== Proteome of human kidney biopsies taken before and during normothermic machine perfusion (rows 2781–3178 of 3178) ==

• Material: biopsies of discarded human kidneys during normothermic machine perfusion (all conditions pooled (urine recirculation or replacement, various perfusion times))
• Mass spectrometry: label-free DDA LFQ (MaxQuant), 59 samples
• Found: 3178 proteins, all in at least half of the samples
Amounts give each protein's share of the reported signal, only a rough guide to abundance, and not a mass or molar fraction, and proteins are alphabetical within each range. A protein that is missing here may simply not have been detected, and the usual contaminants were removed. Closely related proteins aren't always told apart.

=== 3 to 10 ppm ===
• ATP-binding cassette sub-family F member 3 (ABCF3) [Q9NUQ8]
• BRISC complex subunit Abraxas 2 (ABRAXAS2) [Q15018]
• Adhesion G-protein coupled receptor G1 (ADGRG1) [Q9Y653]
• Protein argonaute-1 (AGO1/AGO3) [Q9UL18]
• Alanine--glyoxylate aminotransferase (AGXT) [P21549]
• Ankyrin repeat domain-containing protein 2 (ANKRD2) [Q9GZV1]
• Annexin A9 (ANXA9) [O76027]
• AP-2 complex subunit alpha-2 (AP2A2) [O94973]
• Apolipoprotein B-100 (APOB) [P04114]
• ADP-ribosylation factor GTPase-activating protein 1 (ARFGAP1) [Q8N6T3]
• ADP-ribosylation factor GTPase-activating protein 2 (ARFGAP2) [Q8N6H7]
• Rho guanine nucleotide exchange factor 7 (ARHGEF7) [Q14155]
• ADP-ribosylation factor-like protein 15 (ARL15) [Q9NXU5]
• Arylsulfatase A (ARSA) [P15289]
• Tether containing UBX domain for GLUT4 (ASPSCR1) [Q9BZE9]
• BRISC and BRCA1-A complex member 2 (BABAM2) [Q9NXR7]
• BRCA2 and CDKN1A-interacting protein (BCCIP) [Q9P287]
• Transcription factor BTF3 homolog 4 (BTF3L4) [Q96K17]
• Complement C1q subcomponent subunit B (C1QB) [P02746]
• Calcium-binding protein 39-like (CAB39L) [Q9H9S4]
• Calcitonin gene-related peptide type 1 receptor (CALCRL) [Q16602]
• Calcium/calmodulin-dependent protein kinase type 1 (CAMK1) [Q14012]
• Calcium/calmodulin-dependent protein kinase type II subunit gamma (CAMK2G) [Q13555]
• Platelet glycoprotein 4 (CD36) [P16671]
• Membrane cofactor protein (CD46) [P15529]
• Cingulin (CGN) [Q9P2M7]
• Cysteine and histidine-rich domain-containing protein 1 (CHORDC1) [Q9UHD1]
• Cold-inducible RNA-binding protein (CIRBP) [Q14011]
• Cytoskeleton-associated protein 5 (CKAP5) [Q14008]
• Lipid scramblase CLPTM1L (CLPTM1L) [Q96KA5]
• Contactin-1 (CNTN1) [Q12860]
• COMM domain-containing protein 4 (COMMD4) [Q9H0A8]
• Coatomer subunit gamma-2 (COPG2) [Q9UBF2]
• COP9 signalosome complex subunit 3 (COPS3) [Q9UNS2]
• Tyrosine-protein kinase CSK (CSK) [P41240]
• Chondroitin sulfate proteoglycan 4 (CSPG4) [Q6UVK1]
• Cathepsin G (CTSG) [P08311]
• Plasma membrane ascorbate-dependent reductase CYBRD1 (CYBRD1) [Q53TN4]
• Cytochrome P450 4F2 (CYP4F2) [P78329]
• Cytochrome P450 7B1 (CYP7B1) [O75881]
• Nucleolar RNA helicase 2 (DDX21) [Q9NR30]
• ATP-dependent RNA helicase DDX39A (DDX39A) [O00148]
• Dehydrogenase/reductase SDR family member 11 (DHRS11) [Q6UWP2]
• H/ACA ribonucleoprotein complex subunit DKC1 (DKC1) [O60832]
• Dematin (DMTN) [Q08495]
• DmX-like protein 1 (DMXL1) [Q9Y485]
• Mitochondrial import inner membrane translocase subunit TIM14 (DNAJC19) [Q96DA6]
• Dynein light chain Tctex-type 1 (DYNLT1) [P63172]
• Interferon-induced, double-stranded RNA-activated protein kinase (EIF2AK2) [P19525]
• Translation initiation factor eIF2B subunit beta (EIF2B2) [P49770]
• Translation initiation factor eIF2B subunit delta (EIF2B4) [Q9UI10]
• ER membrane protein complex subunit 10 (EMC10) [Q5UCC4]
• ER membrane protein complex subunit 3 (EMC3) [Q9P0I2]
• Echinoderm microtubule-associated protein-like 3 (EML3) [Q32P44]
• Erbin (ERBIN) [Q96RT1]
• Ergosterol biosynthetic protein 28 homolog (ERG28) [Q9UKR5]
• Endothelial cell-selective adhesion molecule (ESAM) [Q96AP7]
• Envoplakin (EVPL) [Q92817]
• Prothrombin (F2) [P00734]
• Protein FAM114A2 (FAM114A2) [Q9NRY5]
• Protein FAM98A (FAM98A) [Q8NCA5]
• FAST kinase domain-containing protein 5, mitochondrial (FASTKD5) [Q7L8L6]
• Fibulin-2 (FBLN2) [P98095]
• F-box only protein 44 (FBXO44) [Q9H4M3]
• FK506-binding protein 15 (FKBP15) [Q5T1M5]
• Leucine-rich repeat transmembrane protein FLRT3 (FLRT3) [Q9NZU0]
• Fragile X messenger ribonucleoprotein 1 (FMR1) [Q06787]
• Folate receptor beta (FOLR2) [P14207]
• FAD-dependent oxidoreductase domain-containing protein 1 (FOXRED1) [Q96CU9]
• FRAS1-related extracellular matrix protein 2 (FREM2) [Q5SZK8]
• Plasma alpha-L-fucosidase (FUCA2) [Q9BTY2]
• RNA-binding protein FXR1 (FXR1) [P51114]
• Ribosome-releasing factor 2, mitochondrial (GFM2) [Q969S9]
• GRB10-interacting GYF protein 2 (GIGYF2) [Q6Y7W6]
• GTPase IMAP family member 1 (GIMAP1) [Q8WWP7]
• Golgi phosphoprotein 3-like (GOLPH3L) [Q9H4A5]
• Porphobilinogen deaminase (HMBS) [P08397]
• Inactive hydroxysteroid dehydrogenase-like protein 1 (HSDL1) [Q3SXM5]
• Putative hydroxypyruvate isomerase (HYI) [Q5T013]
• Gamma-interferon-inducible protein 16 (IFI16) [Q16666]
• Immunoglobulin heavy variable 4-61 (IGHV4-61/IGHV4-59/IGHV4-34/…) [A0A0C4DH41]
• Inositol polyphosphate 1-phosphatase (INPP1) [P49441]
• Inositol polyphosphate-5-phosphatase A (INPP5A) [Q14642]
• Ubiquitin-like protein ISG15 (ISG15) [P05161]
• Inositol 1,4,5-trisphosphate-gated calcium channel ITPR3 (ITPR3) [Q14573]
• Intersectin-2 (ITSN2) [Q9NZM3]
• Protein jagunal homolog 1 (JAGN1) [Q8N5M9]
• Lipid droplet-associated hydrolase (LDAH) [Q9H6V9]
• U6 snRNA-associated Sm-like protein LSm3 (LSM3) [P62310]
• U6 snRNA-associated Sm-like protein LSm8 (LSM8) [O95777]
• Melanoma-associated antigen D2 (MAGED2) [Q9UNF1]
• Alpha-mannosidase 2C1 (MAN2C1) [Q9NTJ4]
• Microtubule-associated protein 1S (MAP1S) [Q66K74]
• Methionine--tRNA ligase, mitochondrial (MARS2) [Q96GW9]
• Multimerin-2 (MMRN2) [Q9H8L6]
• Molybdenum cofactor biosynthesis protein 1 (MOCS1) [Q9NZB8]
• Protein MON2 homolog (MON2) [Q7Z3U7]
• Maestro heat-like repeat-containing protein family member 1 (MROH1) [Q8NDA8]
• Large ribosomal subunit protein uL16m (MRPL16) [Q9NX20]
• Large ribosomal subunit protein mL41 (MRPL41) [Q8IXM3]
• Large ribosomal subunit protein uL29m (MRPL47) [Q9HD33]
• Small ribosomal subunit protein mS40 (MRPS18B) [Q9Y676]
• Small ribosomal subunit protein mS26 (MRPS26) [Q9BYN8]
• Small ribosomal subunit protein uS5m (MRPS5) [P82675]
• Methionine-R-sulfoxide reductase B2, mitochondrial (MSRB2) [Q9Y3D2]
• Mitochondrial fission regulator 1-like (MTFR1L) [Q9H019]
• N-acylethanolamine-hydrolyzing acid amidase (NAAA) [Q02083]
• Arginine-hydroxylase NDUFAF5, mitochondrial (NDUFAF5) [Q5TEU4]
• Protein Niban 1 (NIBAN1) [Q9BZQ8]
• Nicotinamide/nicotinic acid mononucleotide adenylyltransferase 1 (NMNAT1) [Q9HAN9]
• Nuclear receptor-binding protein (NRBP1) [Q9UHY1]
• 5'-nucleotidase (NT5E) [P21589]
• Cancer-related nucleoside-triphosphatase (NTPCR) [Q9BSD7]
• Cytosolic Fe-S cluster assembly factor NUBP1 (NUBP1) [P53384]
• U8 snoRNA-decapping enzyme (NUDT16) [Q96DE0]
• Diphosphoinositol polyphosphate phosphohydrolase 2 (NUDT4) [Q9NZJ9]
• Protein numb homolog (NUMB) [P49757]
• Nuclear pore complex protein Nup133 (NUP133) [Q8WUM0]
• Optineurin (OPTN) [Q96CV9]
• Oxysterol-binding protein-related protein 11 (OSBPL11) [Q9BXB4]
• Oxysterol-binding protein-related protein 9 (OSBPL9) [Q96SU4]
• Esterase OVCA2 (OVCA2) [Q8WZ82]
• Mitochondrial inner membrane protein OXA1L (OXA1L) [Q15070]
• Protein PAXX (PAXX) [Q9BUH6]
• Protocadherin-1 (PCDH1) [Q08174]
• PDZ and LIM domain protein 4 (PDLIM4) [P50479]
• Sister chromatid cohesion protein PDS5 homolog A (PDS5A) [Q29RF7]
• Sister chromatid cohesion protein PDS5 homolog B (PDS5B) [Q9NTI5]
• Phosphoglycerate mutase 2 (PGAM2) [P15259]
• Phytanoyl-CoA hydroxylase-interacting protein-like (PHYHIPL) [Q96FC7]
• Polycystin-2 (PKD2) [Q13563]
• Inactive phospholipase C-like protein 1 (PLCL1) [Q15111]
• Pleckstrin homology domain-containing family A member 6 (PLEKHA6) [Q9Y2H5]
• Pleiotropic regulator 1 (PLRG1) [O43660]
• Phospholipid scramblase 1 (PLSCR1) [O15162]
• DNA-directed RNA polymerase II subunit RPB2 (POLR2B) [P30876]
• Peptidyl-prolyl cis-trans isomerase D (PPID) [Q08752]
• Peptidyl-prolyl cis-trans isomerase-like 3 (PPIL3) [Q9H2H8]
• Serine/threonine-protein phosphatase 4 catalytic subunit (PPP4C) [P60510]
• Protein kinase C delta type (PRKCD) [Q05655]
• Endothelial protein C receptor (PROCR) [Q9UNN8]
• Prominin-1 (PROM1) [O43490]
• U4/U6 small nuclear ribonucleoprotein Prp31 (PRPF31) [Q8WWY3]
• Proteasome subunit beta type-10 (PSMB10) [P40306]
• Phosphatidylglycerophosphatase and protein-tyrosine phosphatase 1 (PTPMT1) [Q8WUK0]
• Tyrosine-protein phosphatase non-receptor type 6 (PTPN6) [P29350]
• Putative peptidyl-tRNA hydrolase PTRHD1 (PTRHD1) [Q6GMV3]
• Pseudouridine-5'-phosphatase (PUDP) [Q08623]
• Pyrroline-5-carboxylate reductase 3 (PYCR3) [Q53H96]
• KH domain-containing RNA-binding protein QKI (QKI) [Q96PU8]
• Rab11 family-interacting protein 3 (RAB11FIP3) [O75154]
• Ras-related protein Rab-17 (RAB17) [Q9H0T7]
• Ras-related protein Rab-24 (RAB24) [Q969Q5]
• Ras-related protein Rab-32 (RAB32) [Q13637]
• Ras-related protein Rab-6A (RAB6A) [P20340]
• Ras-related C3 botulinum toxin substrate 2 (RAC2) [P15153]
• DNA repair protein RAD50 (RAD50) [Q92878]
• Ran-binding protein 3 (RANBP3) [Q9H6Z4]
• Probable arginine--tRNA ligase, mitochondrial (RARS2) [Q5T160]
• RNA-binding protein with multiple splicing (RBPMS) [Q93062]
• Raftlin (RFTN1) [Q14699]
• Chaperone Ric-8A (RIC8A) [Q9NPQ8]
• Replication protein A 14 kDa subunit (RPA3) [P35244]
• Ribosomal protein eL42-like (RPL36AL/RPL36A) [Q969Q0]
• SUMO-activating enzyme subunit 1 (SAE1) [Q9UBE0]
• Stearoyl-CoA desaturase 5 (SCD5) [Q86SK9]
• Nucleoporin SEH1 (SEH1L) [Q96EE3]
• Thyroxine-binding globulin (SERPINA7) [P05543]
• Alpha-2-antiplasmin (SERPINF2) [P08697]
• Splicing factor 3A subunit 2 (SF3A2) [Q15428]
• Sideroflexin-4 (SFXN4) [Q6P4A7]
• N-sulphoglucosamine sulphohydrolase (SGSH) [P51688]
• Single Ig IL-1-related receptor (SIGIRR) [Q6IA17]
• Solute carrier family 25 member 35 (SLC25A35) [Q3KQZ1]
• Mitochondrial glutathione transporter SLC25A40 (SLC25A40) [Q8TBP6]
• Long-chain fatty acid transport protein 4 (SLC27A4) [Q6P1M0]
• Zinc transporter 7 (SLC30A7) [Q8NEW0]
• Sodium bicarbonate cotransporter 3 (SLC4A7) [Q9Y6M7]
• Sodium-coupled monocarboxylate transporter 1 (SLC5A8) [Q8N695]
• SWI/SNF complex subunit SMARCC2 (SMARCC2) [Q8TAQ2]
• Protein-lysine N-trimethyltransferase SMYD5 (SMYD5) [Q6GMV2]
• U1 small nuclear ribonucleoprotein 70 kDa (SNRNP70) [P08621]
• Small nuclear ribonucleoprotein F (SNRPF) [P62306]
• Serine palmitoyltransferase 2 (SPTLC2) [O15270]
• Protein phosphatase Slingshot homolog 3 (SSH3) [Q8TE77]
• START domain-containing protein 10 (STARD10) [Q9Y365]
• ATP-dependent RNA helicase SUPV3L1, mitochondrial (SUPV3L1) [Q8IYB8]
• Synemin (SYNM) [O15061]
• Synaptopodin (SYNPO) [Q8N3V7]
• Synaptopodin-2 (SYNPO2) [Q9UMS6]
• TATA-binding protein-associated factor 2N (TAF15) [Q92804]
• TBC1 domain family member 15 (TBC1D15) [Q8TC07]
• Transducin beta-like protein 2 (TBL2) [Q9Y4P3]
• Trans-Golgi network integral membrane protein 2 (TGOLN2) [O43493]
• Mitochondrial import inner membrane translocase subunit Tim21 (TIMM21) [Q9BVV7]
• TIP41-like protein (TIPRL) [O75663]
• Delta(14)-sterol reductase TM7SF2 (TM7SF2) [O76062]
• Bax inhibitor 1 (TMBIM6) [P55061]
• Protein kish-A (TMEM167A) [Q8TBQ9]
• Transmembrane protein 70, mitochondrial (TMEM70) [Q9BUB7]
• EKC/KEOPS complex subunit TP53RK (TP53RK) [Q96S44]
• EKC/KEOPS complex subunit TPRKB (TPRKB) [Q9Y3C4]
• Trehalase (TREH) [O43280]
• Tubulin beta-3 chain (TUBB3) [Q13509]
• Uveal autoantigen with coiled-coil domains and ankyrin repeats (UACA) [Q9BZF9]
• Ubiquitin-like modifier-activating enzyme 7 (UBA7) [P41226]
• Ubiquitin-protein ligase E3A (UBE3A) [Q05086]
• Harmonin (USH1C) [Q9Y6N9]
• Ubiquitin carboxyl-terminal hydrolase 43 (USP43) [Q70EL4]
• Guanine nucleotide exchange factor VAV2 (VAV2) [P52735]
• Vitamin K epoxide reductase complex subunit 1-like protein 1 (VKORC1L1) [Q8N0U8]
• Pantetheinase (VNN1) [O95497]
• Vacuolar protein sorting-associated protein 53 homolog (VPS53) [Q5VIR6]
• WASH complex subunit 2C (WASHC2C) [Q9Y4E1]
• WW domain-binding protein 2 (WBP2) [Q969T9]
• WD repeat-containing protein 44 (WDR44) [Q5JSH3]
• Transcriptional coactivator YAP1 (YAP1) [P46937]
• Protein YIPF3 (YIPF3) [Q9GZM5]
• Zinc finger and BTB domain-containing protein 20 (ZBTB20) [Q9HC78]
• Zinc finger CCCH domain-containing protein 15 (ZC3H15) [Q8WU90]
• Centromere/kinetochore protein zw10 homolog (ZW10) [O43264]

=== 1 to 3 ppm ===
• ABC-type organic anion transporter ABCA8 (ABCA8) [O94911]
• Multidrug resistance-associated protein 1 (ABCC1) [P33527]
• ATP-binding cassette sub-family C member 2 (ABCC2) [Q92887]
• Acyl-coenzyme A thioesterase 2, mitochondrial (ACOT2) [P49753]
• Peroxisomal acyl-coenzyme A oxidase 1 (ACOX1) [Q15067]
• AarF domain-containing protein kinase 1 (ADCK1) [Q86TW2]
• Adiponectin (ADIPOQ) [Q15848]
• AFG1-like ATPase (AFG1L) [Q8WV93]
• Aldo-keto reductase family 1 member B10 (AKR1B10) [O60218]
• Chitobiosyldiphosphodolichol beta-mannosyltransferase (ALG1) [Q9BT22]
• GDP-Man:Man(3)GlcNAc(2)-PP-Dol alpha-1,2-mannosyltransferase (ALG11) [Q2TAA5]
• AP-3 complex subunit sigma-1 (AP3S1) [Q92572]
• Rho GTPase-activating protein 17 (ARHGAP17) [Q68EM7]
• Ubiquitin-like modifier-activating enzyme ATG7 (ATG7) [O95352]
• Galactosylgalactosylxylosylprotein 3-beta-glucuronosyltransferase 3 (B3GAT3) [O94766]
• BRISC and BRCA1-A complex member 1 (BABAM1) [Q9NWV8]
• BAG family molecular chaperone regulator 1 (BAG1) [Q99933]
• BAG family molecular chaperone regulator 2 (BAG2) [O95816]
• Biotinidase (BTD) [P43251]
• eIF5-mimic protein 1 (BZW2) [Q9Y6E2]
• Uncharacterized protein C11orf52 (C11orf52) [Q96A22]
• Carbonic anhydrase 3 (CA3) [P07451]
• Calpain-7 (CAPN7) [Q9Y6W3]
• Centrosomal protein of 162 kDa (CEP162) [Q5TB80]
• Ceramide transfer protein (CERT1) [Q9Y5P4]
• Centrin-2 (CETN2) [P41208]
• Cilia- and flagella-associated protein 20 (CFAP20) [Q9Y6A4]
• Calcium and integrin-binding protein 1 (CIB1) [Q99828]
• Claudin-2 (CLDN2) [P57739]
• CAP-Gly domain-containing linker protein 1 (CLIP1) [P30622]
• Chymase (CMA1) [P23946]
• Conserved oligomeric Golgi complex subunit 6 (COG6) [Q9Y2V7]
• COMM domain-containing protein 1 (COMMD1) [Q8N668]
• COMM domain-containing protein 7 (COMMD7) [Q86VX2]
• Cleavage and polyadenylation specificity factor subunit 3 (CPSF3) [Q9UKF6]
• Death domain-containing protein CRADD (CRADD) [P78560]
• Casein kinase II subunit alpha' (CSNK2A2) [P19784]
• Transcriptional repressor CTCF (CTCF) [P49711]
• Beta-catenin-like protein 1 (CTNNBL1) [Q8WYA6]
• 25-hydroxyvitamin D-1 alpha hydroxylase, mitochondrial (CYP27B1) [O15528]
• Cytochrome P450 4F3 (CYP4F3) [Q08477]
• Dephospho-CoA kinase domain-containing protein (DCAKD) [Q8WVC6]
• Density-regulated protein (DENR) [O43583]
• DnaJ homolog subfamily C member 10 (DNAJC10) [Q8IXB1]
• Desmoglein-2 (DSG2) [Q14126]
• D-aminoacyl-tRNA deacylase 1 (DTD1) [Q8TEA8]
• ER membrane protein complex subunit 2 (EMC2) [Q15006]
• Endonuclease G, mitochondrial (ENDOG) [Q14249]
• Transcription and mRNA export factor ENY2 (ENY2) [Q9NPA8]
• Exocyst complex component 1 (EXOC1) [Q9NV70]
• Exocyst complex component 3-like protein 2 (EXOC3L2) [Q2M3D2]
• Exocyst complex component 5 (EXOC5) [O00471]
• Exocyst complex component 6B (EXOC6B) [Q9Y2D4]
• Exocyst complex component 7 (EXOC7) [Q9UPT5]
• FAS-associated factor 1 (FAF1) [Q9UNN5]
• Phenylalanine--tRNA ligase, mitochondrial (FARS2) [O95363]
• FAST kinase domain-containing protein 2, mitochondrial (FASTKD2) [Q9NYY8]
• F-box only protein 7 (FBXO7) [Q9Y3I1]
• Fermitin family homolog 3 (FERMT3) [Q86UX7]
• FYVE, RhoGEF and PH domain-containing protein 4 (FGD4) [Q96M96]
• Fibrinogen-like protein 1 (FGL1) [Q08830]
• FAD synthase (FLAD1) [Q8NFF5]
• Extracellular matrix organizing protein FRAS1 (FRAS1) [Q86XX4]
• Galactosylceramide sulfotransferase (GAL3ST1) [Q99999]
• Golgin subfamily A member 4 (GOLGA4) [Q13439]
• Golgi integral membrane protein 4 (GOLIM4) [O00461]
• Growth factor receptor-bound protein 14 (GRB14) [Q14449]
• Gasdermin-E (GSDME) [O60443]
• HCLS1-associated protein X-1 (HAX1) [O00165]
• Heterogeneous nuclear ribonucleoprotein U (HNRNPU) [Q00839]
• Serine protease HTRA1 (HTRA1) [Q92743]
• Interferon-induced 35 kDa protein (IFI35) [P80217]
• Antiviral innate immune response effector IFIT1 (IFIT1) [P09914]
• Protein Red (IK) [Q13123]
• Insulin receptor (INSR) [P06213]
• ATP-sensitive inward rectifier potassium channel 10 (KCNJ10) [P78508]
• Galectin-4 (LGALS4) [P56470]
• Leiomodin-1 (LMOD1) [P29536]
• Leucine-rich repeat-containing protein 1 (LRRC1) [Q9BTT6]
• Limbic system-associated membrane protein (LSAMP) [Q13449]
• E3 ubiquitin-protein ligase MARCHF5 (MARCHF5) [Q9NX47]
• Calcium uptake protein 1, mitochondrial (MICU1) [Q9BPX6]
• Multiple inositol polyphosphate phosphatase 1 (MINPP1) [Q9UNW1]
• MMS19 nucleotide excision repair protein homolog (MMS19) [Q96T76]
• Myelin protein zero-like protein 1 (MPZL1) [O95297]
• Large ribosomal subunit protein uL23m (MRPL23) [Q16540]
• Large ribosomal subunit protein mL40 (MRPL40) [Q9NQ50]
• Large ribosomal subunit protein mL53 (MRPL53) [Q96EL3]
• Small ribosomal subunit protein bS21m (MRPS21) [P82921]
• Small ribosomal subunit protein bS6m (MRPS6) [P82932]
• Ribosome-recycling factor, mitochondrial (MRRF) [Q96E11]
• Metallothionein-1H (MT1H/MT1HL1) [P80294]
• Exosome RNA helicase MTR4 (MTREX) [P42285]
• Metaxin-3 (MTX3) [Q5HYI7]
• Unconventional myosin-Ie (MYO1E) [Q12965]
• SH2/SH3 adapter protein NCK1 (NCK1) [P16333]
• Ubiquitin-like protein NEDD8 (NEDD8) [Q15843]
• Negative elongation factor B (NELFB) [Q8WX92]
• Nucleolar protein 3 (NOL3) [O60936]
• NPC intracellular cholesterol transporter 1 (NPC1) [O15118]
• Podocin (NPHS2) [Q9NP85]
• RNA cytosine C(5)-methyltransferase NSUN2 (NSUN2) [Q08J23]
• N-terminal Xaa-Pro-Lys N-methyltransferase 1 (NTMT1) [Q9BV86]
• NudC domain-containing protein 2 (NUDCD2) [Q8WVJ2]
• Nuclear pore complex protein Nup107 (NUP107) [P57740]
• Nucleoporin Nup43 (NUP43) [Q8NFH3]
• Oxidoreductase NAD-binding domain-containing protein 1 (OXNAD1) [Q96HP4]
• Oxidation resistance protein 1 (OXR1) [Q8N573]
• Protein PALS1 (PALS1) [Q8N3R9]
• Bifunctional 3'-phosphoadenosine 5'-phosphosulfate synthase 1 (PAPSS1) [O43252]
• Peptide deformylase, mitochondrial (PDF) [Q9HBH1]
• [Pyruvate dehydrogenase (acetyl-transferring)] kinase isozyme 4, mitochondrial (PDK4) [Q16654]
• All trans-polyprenyl-diphosphate synthase PDSS2 (PDSS2) [Q86YH6]
• Proline-, glutamic acid- and leucine-rich protein 1 (PELP1) [Q8IZL8]
• N-acetylmuramoyl-L-alanine amidase (PGLYRP2) [Q96PD5]
• Pleckstrin homology-like domain family B member 2 (PHLDB2) [Q86SQ0]
• Putative phospholipase B-like 2 (PLBD2) [Q8NHP8]
• Procollagen-lysine,2-oxoglutarate 5-dioxygenase 1 (PLOD1) [Q02809]
• Phospholipid transfer protein (PLTP) [P55058]
• Plexin-B1 (PLXNB1) [O43157]
• Probable thioesterase PNKD (PNKD) [Q8N490]
• Protein O-glucosyltransferase 1 (POGLUT1) [Q8NBL1]
• DNA-directed RNA polymerase II subunit RPB1 (POLR2A) [P24928]
• Serine/threonine-protein phosphatase 2A 56 kDa regulatory subunit alpha isoform (PPP2R5A) [Q15172]
• 26S proteasome regulatory subunit 6A (PSMC3) [R4GNH3]
• Proteasome assembly chaperone 2 (PSMG2) [Q969U7]
• Peroxidasin homolog (PXDN) [Q92626]
• Ras-related protein Rab-12 (RAB12) [Q6IQ22]
• Ras-related protein Rab-3D (RAB3D) [O95716]
• Rab3 GTPase-activating protein catalytic subunit (RAB3GAP1) [Q15042]
• Rab-like protein 6 (RABL6) [Q3YEC7]
• Ras-related protein Rap-2b (RAP2B) [P61225]
• Receptor-interacting serine/threonine-protein kinase 1 (RIPK1) [Q13546]
• Rho-associated protein kinase 1 (ROCK1) [Q13464]
• RWD domain-containing protein 1 (RWDD1) [Q9H446]
• Serum amyloid A-1 protein (SAA1) [P0DJI8]
• Histone deacetylase complex subunit SAP18 (SAP18) [O00422]
• Protein transport protein Sec24A (SEC24A) [O95486]
• Protein transport protein Sec61 subunit gamma (SEC61G) [P60059]
• O-phosphoseryl-tRNA(Sec) selenium transferase (SEPSECS) [Q9HD40]
• Serine incorporator 1 (SERINC1) [Q9NRX5]
• Excitatory amino acid transporter 3 (SLC1A1) [P43005]
• Mitochondrial coenzyme A transporter SLC25A42 (SLC25A42) [Q86VD7]
• Sulfate anion transporter 1 (SLC26A1) [Q9H2B4]
• Long-chain fatty acid transport protein 1 (SLC27A1) [Q6PCB7]
• Zinc transporter SLC39A7 (SLC39A7) [Q92504]
• Multidrug and toxin extrusion protein 2 (SLC47A2) [Q86VL8]
• Sodium/myo-inositol cotransporter (SLC5A3) [P53794]
• Solute carrier organic anion transporter family member 2A1 (SLCO2A1) [Q92959]
• Beta-1-syntrophin (SNTB1) [Q13884]
• Spartin (SPART) [Q8N0X7]
• Signal recognition particle receptor subunit alpha (SRPRA) [P08240]
• FACT complex subunit SSRP1 (SSRP1) [Q08945]
• Signal transducing adapter molecule 2 (STAM2) [O75886]
• Serine/threonine-protein kinase 3 (STK3) [Q13188]
• Dimethyladenosine transferase 2, mitochondrial (TFB2M) [Q9H5Q4]
• Fructose-2,6-bisphosphatase TIGAR (TIGAR) [Q9NQ88]
• Tropomodulin-1 (TMOD1) [P28289]
• Transmembrane protein with metallophosphoesterase domain (TMPPE) [Q6ZT21]
• Transportin-3 (TNPO3) [Q9Y5L0]
• Mitochondrial import receptor subunit TOM34 (TOMM34) [Q15785]
• TP53-binding protein 1 (TP53BP1) [Q12888]
• Trophoblast glycoprotein (TPBG) [Q13641]
• Tumor protein D53 (TPD52L1) [Q16890]
• Tumor necrosis factor receptor type 1-associated DEATH domain protein (TRADD) [Q15628]
• Multifunctional methyltransferase subunit TRM112-like protein (TRMT112) [Q9UI30]
• Ubiquitin-conjugating enzyme E2 variant 2 (UBE2V2) [Q15819]
• Ubiquitin-like domain-containing CTD phosphatase 1 (UBLCP1) [Q8WVY7]
• WASH complex subunit 3 (WASHC3) [Q9Y3C0]
• YTH domain-containing family protein 3 (YTHDF3/YTHDF2) [Q7Z739]
• Zinc finger protein 185 (ZNF185) [O15231]

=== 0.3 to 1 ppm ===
• Conserved oligomeric Golgi complex subunit 5 (COG5) [Q9UP83]
• Cystatin-C (CST3) [P01034]
• Protein enabled homolog (ENAH) [Q8N8S7]
• Lysophosphatidylcholine acyltransferase 1 (LPCAT1) [Q8NF37]
• Transmembrane protein 41A (TMEM41A) [Q96HV5]
• UNC5C-like protein (UNC5CL) [Q8IV45]